Danio rerio pdia7, Protein disulfide-isomerase [Q6NXB9]

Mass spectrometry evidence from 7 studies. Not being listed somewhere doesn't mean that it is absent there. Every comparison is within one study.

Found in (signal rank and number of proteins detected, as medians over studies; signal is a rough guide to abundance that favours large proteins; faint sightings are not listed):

- sperm  rank 100 of 4700 (1 study)
- testis  rank 210 of 1100 (1 study)
- PAC2 cells  rank 780 of 6400 (1 study)
- larva  rank 840 of 6000 (1 study)
- eye  rank 730 of 2700 (1 study)
- liver  rank 1200 of 5200 (1 study)
- embryo  rank 670 of 1500 (1 study)

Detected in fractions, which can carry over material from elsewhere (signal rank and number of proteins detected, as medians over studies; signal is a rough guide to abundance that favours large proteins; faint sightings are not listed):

- retina photoreceptors, outer segments  rank 210 of 1000 (1 study)

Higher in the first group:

- day 28 (late stationary phase) vs day 4 (early exponential phase) — zebrafish PAC2 embryonic cell line cultured cells — 1.8-fold (n=3)
- day 18 (early stationary phase) vs day 7 (mid-exponential phase) — zebrafish PAC2 embryonic cell line cultured cells — 1.6-fold (n=3)